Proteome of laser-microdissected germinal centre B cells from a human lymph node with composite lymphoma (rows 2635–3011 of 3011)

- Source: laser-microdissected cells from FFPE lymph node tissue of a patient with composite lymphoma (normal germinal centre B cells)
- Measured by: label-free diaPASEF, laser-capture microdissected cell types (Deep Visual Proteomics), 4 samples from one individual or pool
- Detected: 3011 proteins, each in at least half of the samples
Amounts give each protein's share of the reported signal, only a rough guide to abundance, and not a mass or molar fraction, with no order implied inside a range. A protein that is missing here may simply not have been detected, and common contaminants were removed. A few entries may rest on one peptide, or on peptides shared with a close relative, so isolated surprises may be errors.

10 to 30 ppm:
gene name	protein name
ACSL1	Long-chain-fatty-acid--CoA ligase 1
AK1	Adenylate kinase isoenzyme 1
ANAPC1	Anaphase-promoting complex subunit 1
ARHGEF7/ARHGEF6	Rho guanine nucleotide exchange factor 7
ARID4B	AT-rich interactive domain-containing protein 4B
ARL1	ADP-ribosylation factor-like protein 1
ASPSCR1	Tether containing UBX domain for GLUT4
ATF7IP	Activating transcription factor 7-interacting protein 1
ATL3	Atlastin-3
BID	BH3-interacting domain death agonist
BRD7	Bromodomain-containing protein 7
CBLL1	E3 ubiquitin-protein ligase Hakai
CDC40	Pre-mRNA-processing factor 17
CGAS	Cyclic GMP-AMP synthase
CHORDC1	Cysteine and histidine-rich domain-containing protein 1
CLIP1	CAP-Gly domain-containing linker protein 1
CLTB	Clathrin light chain B
COPS2	COP9 signalosome complex subunit 2
COQ8A	Atypical kinase COQ8A, mitochondrial
COX20	Cytochrome c oxidase assembly protein COX20, mitochondrial
CTPS1	CTP synthase 1
CUL3	Cullin-3
DDX19B	ATP-dependent RNA helicase DDX19B
DIP2B	Disco-interacting protein 2 homolog B
DRAP1	Dr1-associated corepressor
EIF2B3	Translation initiation factor eIF2B subunit gamma
EPB41L3	Band 4.1-like protein 3
EXOC4	Exocyst complex component 4
FBXO22	F-box only protein 22
FBXO6	F-box only protein 6
FDXR	NADPH:adrenodoxin oxidoreductase, mitochondrial
FKBP8	Peptidyl-prolyl cis-trans isomerase FKBP8
GMDS	GDP-mannose 4,6 dehydratase
GMIP	GEM-interacting protein
GRK6	G protein-coupled receptor kinase 6
GTF2E1	General transcription factor IIE subunit 1
GTPBP4	GTP-binding protein 4
HBS1L	HBS1-like protein
HMGN5	High mobility group nucleosome-binding domain-containing protein 5
HMOX1	Heme oxygenase 1
HOOK3	Protein Hook homolog 3
HSPA14	Heat shock 70 kDa protein 14
HSPBAP1	HSPB1-associated protein 1
HTT	Huntingtin
IDI1	Isopentenyl-diphosphate Delta-isomerase 1
IGHD	Immunoglobulin heavy constant delta
IRF2BP1	Interferon regulatory factor 2-binding protein 1
KIFC1	Kinesin-like protein KIFC1
LARS2	Leucine--tRNA ligase, mitochondrial
LIX1L	LIX1-like protein
LPP	Lipoma-preferred partner
MCMBP	Mini-chromosome maintenance complex-binding protein
METTL14	N(6)-adenosine-methyltransferase non-catalytic subunit METTL14
METTL26	Methyltransferase-like 26
MLEC	Malectin
MYH10	Myosin-10
NADK2	NAD kinase 2, mitochondrial
NAXD	ATP-dependent (S)-NAD(P)H-hydrate dehydratase
NCF2	Neutrophil cytosol factor 2
NDEL1/NDE1	Nuclear distribution protein nudE-like 1
NFATC2IP	NFATC2-interacting protein
NFRKB	Nuclear factor related to kappa-B-binding protein
NR2C2	Nuclear receptor subfamily 2 group C member 2
NSL1	Kinetochore-associated protein NSL1 homolog
PALM2AKAP2	PALM2-AKAP2 fusion protein
PDPK1/PDPK2P	3-phosphoinositide-dependent protein kinase 1
PIN1	Peptidyl-prolyl cis-trans isomerase NIMA-interacting 1
POP4	Ribonuclease P protein subunit p29
PPM1A	Protein phosphatase 1A
PPM1B/PPM1A	Protein phosphatase 1B
PPP3R1	Calcineurin subunit B type 1
PQBP1	Polyglutamine-binding protein 1
PRR12	Proline-rich protein 12
QNG1	Queuosine 5'-phosphate N-glycosylase/hydrolase
RAB35	Ras-related protein Rab-35
RBM6	RNA-binding protein 6
RENBP	N-acylglucosamine 2-epimerase
RFC3	Replication factor C subunit 3
RNF31	E3 ubiquitin-protein ligase RNF31
RPL22	Large ribosomal subunit protein eL22
RPS6KA4	Ribosomal protein S6 kinase alpha-4
RRAGB/RRAGA	Ras-related GTP-binding protein B
RTCA	RNA 3'-terminal phosphate cyclase
SCYL2	SCY1-like protein 2
SDCBP	Syntenin-1
SDF2L1	Stromal cell-derived factor 2-like protein 1
SEC62	Translocation protein SEC62
SETD1A	Histone-lysine N-methyltransferase SETD1A
SMC6	Structural maintenance of chromosomes protein 6
SNX17	Sorting nexin-17
SPTLC1	Serine palmitoyltransferase 1
SRP19	Signal recognition particle 19 kDa protein
STRN4	Striatin-4
SUMF2	Inactive C-alpha-formylglycine-generating enzyme 2
TAF9	Transcription initiation factor TFIID subunit 9
TNS3	Tensin-3
TOMM34	Mitochondrial import receptor subunit TOM34
TOMM6	Mitochondrial import receptor subunit TOM6 homolog
TTC9	Tetratricopeptide repeat protein 9A
TUBGCP2	Gamma-tubulin complex component 2
TXNDC9	Thioredoxin domain-containing protein 9
UBE2O	(E3-independent) E2 ubiquitin-conjugating enzyme
UBE2S	Ubiquitin-conjugating enzyme E2 S
UBQLN2	Ubiquilin-2
UBR5	E3 ubiquitin-protein ligase UBR5
UROD	Uroporphyrinogen decarboxylase
UTP6	U3 small nucleolar RNA-associated protein 6 homolog
VCAM1	Vascular cell adhesion protein 1
VWA5A	von Willebrand factor A domain-containing protein 5A
WDR5	WD repeat-containing protein 5
XPO5	Exportin-5
ZC3H12D	Probable ribonuclease ZC3H12D
ZNF318	Zinc finger protein 318

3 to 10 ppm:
symbol	protein
ABHD16A	Phosphatidylserine lipase ABHD16A
ACBD3	Golgi resident protein GCP60
AGFG1	Arf-GAP domain and FG repeat-containing protein 1
AGPS	Alkyldihydroxyacetonephosphate synthase, peroxisomal
ALOX15	Polyunsaturated fatty acid lipoxygenase ALOX15
AP2A2	AP-2 complex subunit alpha-2
APIP	Methylthioribulose-1-phosphate dehydratase
ARID2	AT-rich interactive domain-containing protein 2
ARRB1	Beta-arrestin-1
ASCC3	Activating signal cointegrator 1 complex subunit 3
ASMTL	Probable bifunctional dTTP/UTP pyrophosphatase/methyltransferase protein
ATG7	Ubiquitin-like modifier-activating enzyme ATG7
ATG9A	Autophagy-related protein 9A
ATP2C1	Calcium-transporting ATPase type 2C member 1
BAG5	BAG family molecular chaperone regulator 5
BCL2	Apoptosis regulator Bcl-2
BLMH	Bleomycin hydrolase
BLOC1S3	Biogenesis of lysosome-related organelles complex 1 subunit 3
BPTF	Nucleosome-remodeling factor subunit BPTF
CACTIN	Splicing factor Cactin
CARS2	Probable cysteine--tRNA ligase, mitochondrial
CCNL2	Cyclin-L2
CD6	T-cell differentiation antigen CD6
CDK12	Cyclin-dependent kinase 12
CHMP4B	Charged multivesicular body protein 4b
CHMP5	Charged multivesicular body protein 5
CIAPIN1	Anamorsin
CLTA	Clathrin light chain A
CMPK2	UMP-CMP kinase 2, mitochondrial
CNOT3	CCR4-NOT transcription complex subunit 3
COQ7	NADPH-dependent 3-demethoxyubiquinone 3-hydroxylase, mitochondrial
CRYBG1	Beta/gamma crystallin domain-containing protein 1
CSRP2	Cysteine and glycine-rich protein 2
CTDSPL2	CTD small phosphatase-like protein 2
CTTN	Src substrate cortactin
DDX51	ATP-dependent RNA helicase DDX51
DENR	Density-regulated protein
DERL1	Derlin-1
DHX40	Probable ATP-dependent RNA helicase DHX40
DMAP1	DNA methyltransferase 1-associated protein 1
DMD	Dystrophin
DNAAF5	Dynein axonemal assembly factor 5
DNAJA3	DnaJ homolog subfamily A member 3, mitochondrial
DPY30	Protein dpy-30 homolog
DSE	Dermatan-sulfate epimerase
DUS3L	tRNA-dihydrouridine(47) synthase [NAD(P)(+)]-like
DYNC1LI2	Cytoplasmic dynein 1 light intermediate chain 2
EIF2B2	Translation initiation factor eIF2B subunit beta
ELMO2	Engulfment and cell motility protein 2
EMC1	ER membrane protein complex subunit 1
ENSA	Alpha-endosulfine
ERO1A	ERO1-like protein alpha
EXOSC8	Exosome complex component RRP43
FAM107B	Protein FAM107B
FAM133B/FAM133A	Protein FAM133B
FCHO1	F-BAR domain only protein 1
FDX2	Ferredoxin-2, mitochondrial
FLOT1	Flotillin-1
FRYL	Protein furry homolog-like
FTO	Alpha-ketoglutarate-dependent dioxygenase FTO
GADD45GIP1	Large ribosomal subunit protein mL64
GAPVD1	GTPase-activating protein and VPS9 domain-containing protein 1
GIMAP5	GTPase IMAP family member 5
GLIPR2	Golgi-associated plant pathogenesis-related protein 1
GNAI3	Guanine nucleotide-binding protein G(i) subunit alpha-3
GON7	EKC/KEOPS complex subunit GON7
GRAP2	GRB2-related adapter protein 2
GSTT1	Glutathione S-transferase theta-1
HLA-E	HLA class I histocompatibility antigen, alpha chain E
ICAM1	Intercellular adhesion molecule 1
IFT27	Intraflagellar transport protein 27 homolog
ILVBL	2-hydroxyacyl-CoA lyase 2
IMP3	U3 small nucleolar ribonucleoprotein protein IMP3
ING4	Inhibitor of growth protein 4
INPP1	Inositol polyphosphate 1-phosphatase
INTS12	Integrator complex subunit 12
INTS6	Integrator complex subunit 6
ITPKB	Inositol-trisphosphate 3-kinase B
KPNA4	Importin subunit alpha-3
KRT18	Keratin, type I cytoskeletal 18
LAMB1	Laminin subunit beta-1
LHPP	Phospholysine phosphohistidine inorganic pyrophosphate phosphatase
LIMA1	LIM domain and actin-binding protein 1
LIMD2	LIM domain-containing protein 2
LRRK2	Leucine-rich repeat serine/threonine-protein kinase 2
LRWD1	Leucine-rich repeat and WD repeat-containing protein 1
LSM12	Protein LSM12
LSM6	U6 snRNA-associated Sm-like protein LSm6
LXN	Latexin
LZTFL1	Leucine zipper transcription factor-like protein 1
MED1	Mediator of RNA polymerase II transcription subunit 1
MED15	Mediator of RNA polymerase II transcription subunit 15
MED24	Mediator of RNA polymerase II transcription subunit 24
MED25	Mediator of RNA polymerase II transcription subunit 25
MED6	Mediator of RNA polymerase II transcription subunit 6
MKI67	Proliferation marker protein Ki-67
MRPL48	Large ribosomal subunit protein mL48
MRPL49	Large ribosomal subunit protein mL49
MSI2	RNA-binding protein Musashi homolog 2
MTMR12	Myotubularin-related protein 12
MTOR	Serine/threonine-protein kinase mTOR
MYADM	Myeloid-associated differentiation marker
MYCBP2	E3 ubiquitin-protein ligase MYCBP2
MYEF2	Myelin expression factor 2
MYOF	Myoferlin
NBAS	NBAS subunit of NRZ tethering complex
NCBP1	Nuclear cap-binding protein subunit 1
NCLN	BOS complex subunit NCLN
NCOR2	Nuclear receptor corepressor 2
NDUFA12	NADH dehydrogenase [ubiquinone] 1 alpha subcomplex subunit 12
NDUFA7	NADH dehydrogenase [ubiquinone] 1 alpha subcomplex subunit 7
NDUFAB1	Acyl carrier protein, mitochondrial
NDUFAF2	NADH dehydrogenase [ubiquinone] 1 alpha subcomplex assembly factor 2
NFYC	Nuclear transcription factor Y subunit gamma
NIBAN1	Protein Niban 1
NKRF	NF-kappa-B-repressing factor
NMD3	60S ribosomal export protein NMD3
NSUN5	28S rRNA (cytosine-C(5))-methyltransferase
NT5C3A	Cytosolic 5'-nucleotidase 3A
NUFIP2	FMR1-interacting protein NUFIP2
NUP188	Nucleoporin NUP188
NUP205	Nuclear pore complex protein Nup205
NVL	Nuclear valosin-containing protein-like
PAWR	PRKC apoptosis WT1 regulator protein
PDLIM5	PDZ and LIM domain protein 5
PIH1D1	PIH1 domain-containing protein 1
PLEKHO2	Pleckstrin homology domain-containing family O member 2
POLR1A	DNA-directed RNA polymerase I subunit RPA1
POLR2D	DNA-directed RNA polymerase II subunit RPB4
POU2F1	POU domain, class 2, transcription factor 1
PPOX	Protoporphyrinogen oxidase
PPP1R21	Protein phosphatase 1 regulatory subunit 21
PPP3CC	Serine/threonine-protein phosphatase 2B catalytic subunit gamma isoform
PPP4C	Serine/threonine-protein phosphatase 4 catalytic subunit
PRAG1	Inactive tyrosine-protein kinase PRAG1
PRCC	Proline-rich protein PRCC
PRKAR1B	cAMP-dependent protein kinase type I-beta regulatory subunit
PRRC2A/PRRC2C	Protein PRRC2A
PTDSS2	Phosphatidylserine synthase 2
PURB	Transcriptional regulator protein Pur-beta
QRICH1	Transcriptional regulator QRICH1
RAB4B	Ras-related protein Rab-4B
RALGAPA2	Ral GTPase-activating protein subunit alpha-2
RBM7	RNA-binding protein 7
RBPJ	Recombining binding protein suppressor of hairless
RCN2	Reticulocalbin-2
RCOR3	REST corepressor 3
RDH11	Retinol dehydrogenase 11
RFC1	Replication factor C subunit 1
RPP25	Ribonuclease P protein subunit p25
RPS6KA1	Ribosomal protein S6 kinase alpha-1
RPTOR	Regulatory-associated protein of mTOR
RRM2	Ribonucleoside-diphosphate reductase subunit M2
RRP8	Ribosomal RNA-processing protein 8
RSBN1	Lysine-specific demethylase 9
RSRC1	Serine/Arginine-related protein 53
SBF1	Myotubularin-related protein 5
SCO2	Protein SCO2 homolog, mitochondrial
SEPTIN11	Septin-11
SEPTIN8	Septin-8
SHTN1	Shootin-1
SLC25A1	Tricarboxylate transport protein, mitochondrial
SLC25A13	Electrogenic aspartate/glutamate antiporter SLC25A13, mitochondrial
SLC2A3/SLC2A14	Solute carrier family 2, facilitated glucose transporter member 3
SLIRP	SRA stem-loop-interacting RNA-binding protein, mitochondrial
SMAD2	Mothers against decapentaplegic homolog 2
SMNDC1	Survival of motor neuron-related-splicing factor 30
SNTB2	Beta-2-syntrophin
SNX9	Sorting nexin-9
STX4	Syntaxin-4
STX5	Syntaxin-5
TACO1	Translational activator of cytochrome c oxidase 1
TAF4	Transcription initiation factor TFIID subunit 4
TAF6	Transcription initiation factor TFIID subunit 6
TASOR	Protein TASOR
TBL2	Transducin beta-like protein 2
TCF4	Transcription factor 4
THEMIS2	Protein THEMIS2
THY1	Thy-1 membrane glycoprotein
TIMM13	Mitochondrial import inner membrane translocase subunit Tim13
TIPRL	TIP41-like protein
TNPO3	Transportin-3
TOE1	Target of EGR1 protein 1
TP53I3	Quinone oxidoreductase PIG3
TPD52	Tumor protein D52
TRAPPC9	Trafficking protein particle complex subunit 9
TRIM26	Tripartite motif-containing protein 26
TRIM65	E3 ubiquitin-protein ligase TRIM65
TSR1	Pre-rRNA-processing protein TSR1 homolog
TUBB3/TUBB6	Tubulin beta-3 chain
TUBGCP3	Gamma-tubulin complex component 3
TUBGCP6	Gamma-tubulin complex component 6
UBAC2	Ubiquitin-associated domain-containing protein 2
UBE3A	Ubiquitin-protein ligase E3A
UBE3C	Ubiquitin-protein ligase E3C
UHRF2	E3 ubiquitin-protein ligase UHRF2
USP28	Ubiquitin carboxyl-terminal hydrolase 28
UTP20	Small subunit processome component 20 homolog
UTP4	U3 small nucleolar RNA-associated protein 4 homolog
VCPIP1	Deubiquitinating protein VCPIP1
VPS33B	Vacuolar protein sorting-associated protein 33B
VRK1	Serine/threonine-protein kinase VRK1
VRK3	Serine/threonine-protein kinase VRK3
WASF2	Actin-binding protein WASF2
WASH6P	WAS protein family homolog 6
WASHC4	WASH complex subunit 4
WDR74	WD repeat-containing protein 74
WDR75	WD repeat-containing protein 75
WDR77	Methylosome protein WDR77
YIPF5	Protein YIPF5
YME1L1	ATP-dependent zinc metalloprotease YME1L1
ZFP91	E3 ubiquitin-protein ligase ZFP91
ZNF574	Zinc finger protein 574
ZNF710	Zinc finger protein 710

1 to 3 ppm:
gene	protein name
AAMP	Angio-associated migratory cell protein
ABLIM1	Actin-binding LIM protein 1
ALDH3A2	Aldehyde dehydrogenase family 3 member A2
ARMC6	Armadillo repeat-containing protein 6
ATXN1	Ataxin-1
CDK13	Cyclin-dependent kinase 13
CENPV	Centromere protein V
CRTC3	CREB-regulated transcription coactivator 3
DAP	Death-associated protein 1
DCAF13	DDB1- and CUL4-associated factor 13
FBXO7	F-box only protein 7
FLAD1	FAD synthase
GEMIN6	Gem-associated protein 6
GIT1	ARF GTPase-activating protein GIT1
HERC4	Probable E3 ubiquitin-protein ligase HERC4
HLA-F	HLA class I histocompatibility antigen, alpha chain F
HSP90AA4P	Putative heat shock protein HSP 90-alpha A4
LEF1	Lymphoid enhancer-binding factor 1
MAP2K3	Dual specificity mitogen-activated protein kinase kinase 3
MFF	Mitochondrial fission factor
MRPL9	Large ribosomal subunit protein bL9m
MTMR6	Phosphatidylinositol-3,5-bisphosphate 3-phosphatase MTMR6
MYO1C	Unconventional myosin-Ic
NCOA3	Nuclear receptor coactivator 3
NDRG3	Protein NDRG3
NDUFB9	NADH dehydrogenase [ubiquinone] 1 beta subcomplex subunit 9
NELFCD	Negative elongation factor C/D
POLB	DNA polymerase beta
PPIE	Peptidyl-prolyl cis-trans isomerase E
PPP1R9B	Neurabin-2
PSMG2	Proteasome assembly chaperone 2
PTPN12	Tyrosine-protein phosphatase non-receptor type 12
RAB2B	Ras-related protein Rab-2B
RIF1	Telomere-associated protein RIF1
RP2	Protein XRP2
SELENBP1	Methanethiol oxidase
SMG9	Nonsense-mediated mRNA decay factor SMG9
STAG1	Cohesin subunit SA-1
SYF2	Pre-mRNA-splicing factor SYF2
UBXN7	UBX domain-containing protein 7
WAC	WW domain-containing adapter protein with coiled-coil

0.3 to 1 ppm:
gene	protein
ANXA3	Annexin A3
HMGCS1	Hydroxymethylglutaryl-CoA synthase, cytoplasmic
RNF214	RING finger protein 214
TBK1	Serine/threonine-protein kinase TBK1
TRIP6	Thyroid receptor-interacting protein 6
TRMT1L	tRNA (guanine(27)-N(2))-dimethyltransferase
VPS25	Vacuolar protein-sorting-associated protein 25

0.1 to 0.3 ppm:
gene	name
CBL	E3 ubiquitin-protein ligase CBL
KLC1	Kinesin light chain 1